fcho-1 FCH domain Only (FCH stands for Fes/CIP4 homology domain), Caenorhabditis elegans

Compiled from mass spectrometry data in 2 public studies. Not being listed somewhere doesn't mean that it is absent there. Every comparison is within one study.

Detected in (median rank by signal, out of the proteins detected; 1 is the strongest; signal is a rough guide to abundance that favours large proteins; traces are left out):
young adult	no. 3700 of 5400 (1 study)

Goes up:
1-day-old adult Caenorhabditis elegans wild-type worms; cisplatin (300 ug/ml, 6 h) vs untreated: 1.4-fold (n=4)

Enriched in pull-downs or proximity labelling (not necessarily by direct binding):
streptavidin pull-downs of biotinylated proteins from whole Caenorhabditis elegans animals; DAF-16::TurboID pull-down vs control line pull-down, wild-type background: quantified only in DAF-16 wild type (n=3)
streptavidin pull-downs of biotinylated proteins from whole Caenorhabditis elegans animals; DAF-16::TurboID pull-down in daf-2(e1370) vs control line pull-down: quantified only in DAF-16 daf-2 (n=3)